# Palld – Palladin in Rattus norvegicus

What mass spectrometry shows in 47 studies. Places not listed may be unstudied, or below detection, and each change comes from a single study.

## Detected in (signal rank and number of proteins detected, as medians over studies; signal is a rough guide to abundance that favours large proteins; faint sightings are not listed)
  astrocytes; rank 260 of 3700 (1 study)
  colon; rank 200 of 1800 (1 study)
  primary hepatocytes; rank 250 of 2200 (1 study)
  bone marrow mesenchymal stromal cells; rank 680 of 7300 (1 study)
  lung; rank 660 of 5100 (3 studies, 520 to 760)
  cardiomyocytes; rank 630 of 3000 (3 studies, 590 to 1300)
  glomerulus; rank 960 of 6200 (1 study)
  right atrium; rank 1000 of 5700 (1 study)
  left atrium; rank 1000 of 5600 (1 study)
  cardiomyocyte-neuron co-culture; rank 670 of 2500 (1 study)
  skeletal muscle; rank 730 of 2600 (2 studies, 730 to 740)
  spleen; rank 760 of 2600 (1 study)
  periodontal ligament; rank 390 of 600 (1 study)
  atrial cardiomyocytes; rank 1100 of 4400 (1 study)
  right ventricle; rank 1400 of 5300 (1 study)
  INS-1 832/13 cells; rank 1100 of 3200 (1 study)
  heart; rank 1100 of 3200 (6 studies, 740 to 1400)
  heart left ventricle; rank 1200 of 3300 (3 studies, 1000 to 1800)
  cardiac fibroblasts; rank 1100 of 2800 (1 study)
  plantaris muscle; rank 750 of 1100 (1 study)
  muscle; rank 880 of 1400 (1 study)
  submandibular gland; rank 1600 of 4700 (1 study)
  left ventricle; rank 1800 of 5400 (1 study)
  kidney; rank 1600 of 4000 (4 studies, 1400 to 1800)
  biotube graft; rank 1000 of 1600 (1 study)
  kidney tubules; rank 2000 of 5900 (1 study)
  INS-1 cells; rank 2000 of 5000 (1 study)
  heart ventricle; rank 1300 of 2100 (1 study)
  INS-1E cells; rank 3100 of 10000 (1 study)
  liver; rank 2100 of 3700 (3 studies, 1700 to 2500)
  R28 cells; rank 2300 of 4200 (1 study)
  testis; rank 2300 of 4200 (2 studies, 1900 to 2800)
  lateral septum; rank 2600 of 3800 (1 study)
  Sertoli cells; rank 2900 of 4400 (1 study)
  NR8383 cells; rank 3500 of 6000 (1 study)
  trigeminal ganglion; rank 3200 of 4800 (1 study)
  neurointermediate lobe of pituitary; rank 4000 of 7000 (1 study)
  spinal cord; rank 4000 of 6700 (2 studies, 3700 to 4400)
  frontal cortex; rank 4700 of 6700 (1 study)

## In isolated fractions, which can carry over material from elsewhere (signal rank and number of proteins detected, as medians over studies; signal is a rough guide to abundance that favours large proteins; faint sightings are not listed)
  INS-1E cells, cytoplasm; rank 1700 of 6800 (1 study)

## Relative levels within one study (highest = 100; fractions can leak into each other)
  left atrium 100, right atrium 92, right ventricle 57, left ventricle 38
  lung 100, heart 60, skeletal muscle 56, spleen 52, down to brain 6
  skeletal muscle 100, lung 100, kidney 30, testis 15
  fractions of INS-1E cells: cytoplasm 100, whole 43, nucleus 7, membranes 6

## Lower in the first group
  Torin1 vs untreated, Tex264 knockout [rat RCS chondrosarcoma cells]: 1.5-fold (n=4)

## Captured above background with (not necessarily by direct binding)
  Cypher-BioID2 pull-down vs BioID2 alone [streptavidin pull-downs of biotinylated proteins from neonatal rat ventricular cardiomyocytes expressing BioID2]: 9.7-fold (n=3)

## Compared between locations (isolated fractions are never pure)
  C6 glioma cells vs astrocytes [Rattus norvegicus]: quantified only in Astrocytes alone (n=11)
  defect callus with scaffold vs contralateral bone, non-diabetic rats, 21 days [femoral bone tissue of rats]: 1.6-fold higher (n=4)
  cytoplasm vs total lysate [Rattus norvegicus INS-1E cells]: 1.8-fold higher (n=3)
  membrane fraction vs total lysate [Rattus norvegicus INS-1E cells]: 9.3-fold lower (n=3)
  nucleus vs total lysate [Rattus norvegicus INS-1E cells]: 6-fold lower (n=3)
  kidney vs lung [Rattus norvegicus]: 4.1-fold lower (n=8, technical repeats)
  tubules vs glomeruli, after ex vivo perifusion [Rattus norvegicus]: 3.5-fold lower (n=3)
  left atrium vs left ventricle [heart tissue of rats]: 2.5-fold higher (n=3)
  lung vs kidney [Rattus norvegicus]: 3.1-fold higher (n=4)
  skeletal muscle vs liver, both fresh frozen [Rattus norvegicus]: 4.9-fold higher (n=4)
  right atrium vs right ventricle [heart tissue of rats]: 1.6-fold higher (n=3)
  leg muscle vs kidney [Rattus norvegicus]: 3.7-fold higher (n=4)
  testis vs kidney [Rattus norvegicus]: 1.8-fold lower (n=4)

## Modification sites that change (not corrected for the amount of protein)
  S250 phosphorylation (F1M265): tacrolimus vs DMSO/PEG vehicle [kidney of Wistar rats]: 1.6-fold lower (n=5)
  S395 phosphorylation (P0C5E3): hyperosmotic stress vs untreated [differentiated rat L6 myotubes]: 6.8-fold lower (n=3)
  S398 phosphorylation (P0C5E3): hyperosmotic stress vs untreated [differentiated rat L6 myotubes]: 5.6-fold lower (n=3)